# ROHU_034846 Laminin subunit beta-2-like isoform X1, Labeo rohita

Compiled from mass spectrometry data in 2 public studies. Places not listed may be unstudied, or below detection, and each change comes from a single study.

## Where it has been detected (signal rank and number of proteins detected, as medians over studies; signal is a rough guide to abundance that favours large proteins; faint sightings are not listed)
- kidney (Labeo rohita with Edwardsiella tarda); rank 57 of 660 (1 study)
- kidney; rank 130 of 820 (1 study)
- intestine; rank 210 of 2000 (1 study)